# TOMM34, Mitochondrial import receptor subunit TOM34 in Sus scrofa

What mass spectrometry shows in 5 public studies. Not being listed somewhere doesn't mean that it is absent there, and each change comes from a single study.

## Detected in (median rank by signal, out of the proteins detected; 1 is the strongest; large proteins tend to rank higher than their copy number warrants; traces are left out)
oocytes: rank 110 of 1700 (1 study)
sperm: rank 270 of 1800 (1 study)
sperm: rank 670 of 1700 (1 study)
pancreatic ductal organoids: rank 2800 of 8300 (1 study)
granulosa cells: rank 2500 of 4300 (1 study)